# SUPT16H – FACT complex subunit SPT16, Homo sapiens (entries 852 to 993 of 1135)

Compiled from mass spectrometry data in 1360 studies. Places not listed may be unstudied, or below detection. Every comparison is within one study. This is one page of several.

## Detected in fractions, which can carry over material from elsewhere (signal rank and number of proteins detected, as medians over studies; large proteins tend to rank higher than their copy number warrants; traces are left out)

* RS4;11 cells, cell surface	#450 of 2600 (1 study)
* keratinocytes, integrin adhesion complexes	#340 of 1500 (1 study)
* pancreatic cancer cells, culture medium	#320 of 1300 (1 study)
* NCCIT cells, membranes	#520 of 3400 (1 study)
* Huh7 cells, polysomes (Homo sapiens with Zika virus)	#280 of 960 (1 study)
* K562 cells, NP-40-soluble fraction	#680 of 5400 (1 study)
* AC16 cells, extracellular vesicles	#420 of 2000 (1 study)
* OE21 cells, culture medium	#330 of 1200 (1 study)
* SW480 cells, extracellular vesicles	#420 of 2000 (1 study)
* primary NK cells, extracellular vesicles	#410 of 1700 (1 study)
* kidney tubulointerstitium, extracellular matrix-enriched fraction	#390 of 1500 (1 study)
* MDA-MB-231 cells, membranes	#660 of 4300 (1 study)
* metastatic melanoma tissue, extracellular vesicles	#790 of 6000 (1 study)
* MIA PaCa-2 cells, culture medium	#520 of 2600 (2 studies, 420 to 610)
* SUIT-2 cells, culture medium	#450 of 1900 (1 study)
* pancreatic cancer stem cells, culture medium	#380 of 1400 (1 study)
* RPE1 cells, DNA-protein cross-links	#480 of 2200 (1 study)
* HEK293T cells, lysosomes	#550 of 2700 (1 study)
* KG-1a cells, SMA-resistant membranes	#540 of 2700 (1 study)
* HCT116 cells, cytoplasm	#600 of 3200 (1 study)
* rhabdomyosarcoma cells, membranes	#710 of 4500 (1 study)
* MIHA cells, extracellular vesicles	#450 of 1800 (1 study)
* SEM cells, cell surface	#520 of 2400 (1 study)
* angular gyrus, sarkosyl-insoluble fraction	#920 of 7500 (1 study)
* SUP-B15 cells, cell surface	#520 of 2300 (1 study)
* COLO 205 cells, extracellular vesicles	#500 of 2100 (1 study)
* AMO-1 cells, cell surface	#560 of 2600 (3 studies, 250 to 700)
* fetal cortex cerebroids, cellular CHAPS-soluble fraction	#570 of 2700 (1 study)
* pancreatic ductal adenocarcinoma cells, secretome	#610 of 3100 (1 study)
* brain microvascular endothelial cells, extracellular vesicles	#440 of 1500 (3 studies, 340 to 610)
* ARH-77 cells, cell surface	#560 of 2500 (1 study)
* T128 cells, cell surface	#590 of 2800 (1 study)
* SW480 cells, culture medium	#680 of 3700 (2 studies, 560 to 800)
* L363 cells, cell surface	#610 of 3000 (1 study)
* LoVo cells, culture medium	#520 of 2100 (1 study)
* HEK293F cells, cytoplasm	#870 of 5700 (1 study)
* MIA PaCa-2 cells, membranes	#560 of 2300 (1 study)
* trophectoderm stem cells, nanovesicles	#530 of 2100 (1 study)
* HF-TERT fibroblasts, cell surface (Homo sapiens with human cytomegalovirus)	#500 of 1700 (1 study)
* MDA-MB-231 cells, nucleus	#830 of 4600 (1 study)
* HS-5 cells, culture medium	#540 of 1900 (1 study)
* HEK293F cells, microsomes	#760 of 3500 (1 study)
* engineered vascular tissue, ECM-enriched extract (guanidine)	#1100 of 7800 (1 study)
* SH-SY5Y cells, cell surface	#640 of 2300 (1 study)
* iPSC-derived cortical neurons, insoluble fraction	#780 of 3200 (1 study)
* BxPC-3 cells, culture medium	#700 of 2600 (1 study)
* HT-29 cells, extracellular vesicles	#670 of 2300 (1 study)
* K562 cells, lysosomes	#860 of 3700 (1 study)
* MM.1S cells, cell surface	#770 of 2900 (1 study)
* EBV B lymphoblastoid cells, cell surface	#750 of 2700 (1 study)
* HEK293 cells, polysome fractions 9-10	#780 of 2900 (1 study)
* fetal cortex cerebroids, soluble ECM fraction	#780 of 2800 (1 study)
* BEAS-2B cells, cytoplasm	#920 of 3800 (1 study)
* PC-3 cells, extracellular vesicles	#900 of 3600 (1 study)
* fibroblasts, organelles	#1200 of 6700 (1 study)
* A549 cells, late endosomes (Homo sapiens with Influenza A virus)	#1400 of 7200 (1 study)
* A549 cells, early endosomes (Homo sapiens with Influenza A virus)	#1400 of 7400 (1 study)
* K562 cells, mitochondria	#940 of 3100 (1 study)
* iPSC-derived motor neurons, synaptosomes	#980 of 3300 (1 study)
* cerebral cortex, microvessels	#1400 of 6100 (1 study)
* fibroblasts, organelles (Homo sapiens with Murine respirovirus)	#1500 of 6700 (1 study)
* iPSC-derived astrocytes, extracellular vesicles (Homo sapiens with JC polyomavirus)	#1100 of 3600 (1 study)
* MDA-MB-231 cells, cytosol	#1200 of 4200 (1 study)
* NGP cells, plasma membrane	#1500 of 5500 (1 study)
* engineered vascular tissue, soluble extract	#1900 of 8100 (1 study)
* foreskin fibroblasts, cytoplasm	#1600 of 5900 (1 study)
* iPSC-derived cardiac fibroblast matrix, decellularized extracellular matrix	#1700 of 5700 (1 study)

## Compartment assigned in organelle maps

* nucleus	NCI-H2009 cells, NCI-H727 cells, HEK293 cells, THP-1 cells
* chromatin	U2OS cells
* cytosol (UniProt gives nucleus and chromosome)	U2OS cells, HaCaT cells, iPSC-CMs

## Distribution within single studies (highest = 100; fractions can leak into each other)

* induced pluripotent stem cells 100, neural progenitor cells 57, cortical neurons 33
* liver sinusoidal endothelial cells 100, Kupffer cells 82, hepatic stellate cells 28, hepatocytes 11
* embryoid bodies 100, induced pluripotent stem cells 84, foreskin fibroblasts 46
* embryonic stem cells 100, embryoid bodies 93, foreskin fibroblasts 52
* REH cells cell surface 100, KOPN-8 cells cell surface 73, BEL-1 cells cell surface 68, SEM cells cell surface 47, down to EBV B lymphoblastoid cells cell surface 29
* SET-2 cells 100, RS4;11 cells 94, NB4 cells 90, MV4-11 cells 89, down to SKM-1 cells 41
* SU.86.86 cells 100, COR-L24 cells 85, KYSE-270 cells 52, TT cells 37
* PL45 cells 100, MIA PaCa-2 cells 87, Hs 766T cells 46, AsPC-1 cells 17
* embryonic stem cells 100, 2102Ep cells 55, foreskin fibroblasts 19
* SK-BR-3 cells membranes 100, PNT2 cells membranes 62, Caco-2 cells membranes 18
* induced pluripotent stem cells 100, iPSC-derived endothelial cells 23, HUVEC 17
* fractions of trophectoderm stem cells: nanovesicles 100, whole 70
* Jurkat cells 100, HEK293T cells 80, SK-N-AS cells 78, CAL-33 cells 48
* stromal vascular fraction 100, white adipose tissue 49, adipocytes 23
* HCT116 cells 100, HEK293T cells 90, U2OS cells 66, RPE1 cells 56
* Hep3B cells 100, HLF cells 99, HepG2 cells 92, HuH-1 cells 77, down to PLC/PRF/5 cells 44
* Jurkat cells 100, SK-MEL-147 cells 100, NCI-H2030 cells 83, NCI-H1975 cells 77, down to A431 cells 44
* H929 cells extracellular vesicles 100, U266 cells extracellular vesicles 13, MM.1S cells extracellular vesicles 10
* Panc 10.05 cells 100, HPAC cells 84, SW1990 cells 78, MIA PaCa-2 cells 77, down to PANC-1 cells 48
* Hep3B cells 100, HLF cells 98, HepG2 cells 92, PH5CM-LTb1 cells 91, down to PLC/PRF/5 cells 44
* astrocytes membranes 100, GIN8 cells membranes 42, GIN28 cells membranes 35
* A2780 cells 100, CaOV3 cells 81, IGROV1 cells 78, ES-2 cells 68, down to SK-OV-3 cells 46
* fractions of neural stem cells: nucleus 100, cytosol 8, whole 6
* fractions of HEK293T cells: whole 100, microsomes 78, REEP5-positive ER membrane vesicles 49
* fractions of HEK293T cells: whole 100, microsomes 49, SEC61b-positive ER membrane vesicles 32
* fractions of MDA-MB-231 cells: small extracellular vesicles 100, large extracellular vesicles 29, blebbisomes 27, motile vesicles 13

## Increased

* migrasomes purified from human 786-O renal carcinoma cells; ITM2B knockdown vs control: 1.6x (n=3)
* human A375 melanoma cells; riboflavin-deficient vs 1 µM riboflavin medium, 96 h: 1.6x (n=5)
* human A375 melanoma cells; riboflavin-deficient vs 1 µM riboflavin medium, 144 h: 2x (n=5)
* primary human brain astrocytes cultured from healthy cortical tissue; HIV-1 and SARS-CoV-2 co-infection vs mock: 1.3x (n=3)
* primary B cells isolated from human peripheral blood and cultured; EBV infection (4 days) vs uninfected: 1.5x (n=3)
* primary B cells isolated from human peripheral blood and cultured; EBV infection (7 days) vs uninfected: 1.4x (n=3)
* surgically resected breast tissue from patients with triple-negative breast cancer; triple-negative breast tumor vs matched adjacent non-tumor tissue: 1.6x (n=9)
* colon tissue from colorectal cancer patients; colorectal cancer tumor vs adjacent normal tissue: 1.5x (n=45)
* colorectal adenocarcinoma tissue of colorectal cancer patients vs colonic mucosa of colorectal cancer patients; colorectal adenocarcinoma vs matched benign colonic mucosa: 2.1x (n=15)
* laser-microdissected epithelial cells from human fallopian tube lesions and high-grade serous carcinoma; invasive carcinoma vs FOXJ1-negative epithelium: 1.6x (n=6)
* nuclear fraction of primary human foreskin fibroblasts; HSV-1 RF (3 h) vs mock: 1.9x (n=3)
* human GSC456 glioblastoma stem cells; YRDC knockdown vs control knockdown, both in high threonine medium: 1.3x (n=4)
* culture medium of human HaCaT keratinocytes; V8 protease (24 h) vs vehicle control: 2x (n=5)
* human HCT116 colorectal cancer cells; CSC-enriched spheroids in serum-free 3D culture vs adherent parental cells in serum-containing medium: 2x (n=3)
* crude chromatin fraction of human HEK293 cells; heat shock vs control: 4x (n=3)
* crude chromatin fraction of human HEK293 cells; heat shock followed by recovery vs control: 3.6x (n=3)
* human HEK293 cells; Tip60 overexpression vs wild type: 1.6x (n=3)
* extracellular vesicles from human HEK-293T cells; TSPAN3 overexpression vs CD63 overexpression: 1.7x (n=3)
* human HEK293T cells; MG132 vs DMSO in complete medium: 1.6x (n=4)
* hepatic progenitor cells (day 9 of differentiation) derived from human embryonic stem cells; HNF4A DNA-binding domain deletion vs wild type, at day 9: 2x (n=4)
* human HMC3 microglial cells; narciclasine (24 h) vs DMSO: 1.6x (n=3)
* human HMC3 microglial cells; Torin2 (24 h) vs DMSO: 1.6x (n=3)
* human Huh7.5 hepatoma cells transduced with lentivirus; Zika virus infection vs mock, in empty-vector control cells: 3.2x (n=4)
* human induced pluripotent stem cells 201B7 vs human dermal fibroblasts HDF1388 in culture; iPSC 201B7 vs parental dermal fibroblasts: 4.6x (n=3)
* small extracellular vesicles from the supernatant of human iPSC-derived astrocytes; JC polyomavirus infection (day 14) vs mock infection: 66x (n=4)
* human K029A melanoma cells; chronic BRAF-inhibitor resistant vs parental, both DMSO-treated: 1.7x (n=3)
* liver tissue from patients with hepatocellular carcinoma; hepatocellular carcinoma tumor vs adjacent non-tumor tissue: 4.1x (n=124)
* formalin-fixed paraffin-embedded liver tissue from patients with hepatocellular carcinoma; lymphocyte-rich hepatocellular carcinoma vs adjacent normal tissue: 1.5x (n=13)
* early-stage non-small cell lung cancer tumours; large cell neuroendocrine carcinoma vs adenocarcinoma: 1.6x (n=10)
* formalin-fixed paraffin-embedded pancreas tissue from people; acinar cell carcinoma vs normal: 1.8x (n=9)
* formalin-fixed paraffin-embedded pancreas tissue from people; pancreatoblastoma vs normal: 2.6x (n=9)
* human PaTu-8902 pancreatic cancer cells; 5 uM brequinar (7 days) vs DMSO: 1.4x (n=3)
* human induced pluripotent stem cell-derived retinal pigment epithelium monolayers; 48 h after enzymatic dissociation vs undissociated monolayer: 1.6x (n=3)
* human SW620 colorectal adenocarcinoma cells; Pladienolide B (1.5 nM, 48 h) vs untreated: 1.3x (n=3)
* culture supernatant of human THP-1 cells; TNF plus cycloheximide (24 h) vs before treatment: 2.1x (n=4)
* culture supernatant of human U937 cells; TNF plus Smac mimetic plus IDN-6556 (3 h) vs untreated: 1.8x (n=4)
* culture supernatant of human U937 cells; TNF plus Smac mimetic plus IDN-6556 (7 h) vs untreated: 1.9x (n=4)

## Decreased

* human 1BR3-hTERT immortalized fibroblasts; 6 Gy irradiation (48 h) vs untreated, in PBRM1 knockout cells: 1.5x (n=2)
* human 22Rv1 prostate cancer cells vs human RWPE-1 benign prostate epithelial cells; 22Rv1 prostate cancer cells vs benign RWPE-1 cells, both in MEM: 1.6x (n=3)
* human A549 lung adenocarcinoma cells; bleomycin (60 ug/mL, 72 h) vs DMSO control: 1.7x (n=5)
* chronically stimulated human primary CD8+ T cells expanded in culture; TWS119 (7 µmol/L) vs DMSO: 2.4x (n=3)
* human cerebral organoids derived from stem cells; day 120 vs day 0 of differentiation: 1.3x (n=4)
* 10-week cortical organoids differentiated from human induced pluripotent stem cells vs human induced pluripotent stem cells (UCLiOO017-A-1 line); cortical organoids (IDMA medium) vs undifferentiated iPSCs: 3.6x (n=3)
* 10-week cortical organoids differentiated from human induced pluripotent stem cells vs human induced pluripotent stem cells (UCLiOO017-A-1 line); cortical organoids (BrainPhys medium) vs undifferentiated iPSCs: 5.5x (n=3)
* cultured human cells; STM METTL3 inhibitor vs DMSO: 1.5x (n=4)
* human neocortex-derived neuroepithelial stem cell cultures; 30 days of differentiation vs undifferentiated stem cells: 1.5x (n=3)